Title: Zpr1 (Zinc finger protein ZPR1) in Rattus norvegicus

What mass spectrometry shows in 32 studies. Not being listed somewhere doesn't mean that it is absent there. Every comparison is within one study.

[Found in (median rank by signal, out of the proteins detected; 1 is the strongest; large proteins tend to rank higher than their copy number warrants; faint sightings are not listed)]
- heart primordium; #1200 of 7200 (1 study)
- primitive heart tube; #1600 of 7100 (1 study)
- RCS cells; #1500 of 3400 (1 study)
- trigeminal ganglion; #1800 of 4800 (1 study)
- cultured neuronal cells; #2200 of 6300 (1 study)
- cardiomyocytes; #1700 of 4000 (1 study)
- liver; #1800 of 4100 (5 studies, 720 to 3200)
- astrocytes; #1800 of 3700 (1 study)
- testis; #2000 of 4400 (2 studies, 1900 to 2000)
- NR8383 cells; #2400 of 6000 (1 study)
- PC12 cells; #2000 of 3700 (2 studies, 1800 to 2100)
- INS-1 cells; #2700 of 5000 (1 study)
- thymus; #2400 of 3800 (1 study)
- cortical neurons; #2800 of 4700 (1 study)
- neurointermediate lobe of pituitary; #3400 of 7000 (1 study)
- lung; #3600 of 7600 (2 studies, 3200 to 4100)
- submandibular gland; #3100 of 4700 (1 study)
- kidney; #4000 of 7600 (2 studies, 3800 to 4200)
- cerebellar white matter; #3300 of 4900 (1 study)
- hippocampus; #4500 of 8500 (2 studies, 4000 to 5000)
- cerebellum molecular layer; #3600 of 5100 (1 study)
- heart; #4000 of 6500 (2 studies, 3700 to 4400)
- nucleus accumbens; #3900 of 5900 (2 studies, 3100 to 4700)
- spinal cord; #4500 of 7100 (1 study)
- bone marrow mesenchymal stromal cells; #4800 of 7300 (1 study)
- INS-1E cells; #6500 of 10000 (1 study)

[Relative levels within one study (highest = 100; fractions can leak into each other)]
- testis 100, lung 45, kidney 30

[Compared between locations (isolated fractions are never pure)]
- testis vs kidney, in Rattus norvegicus: 3.5x higher (n=4)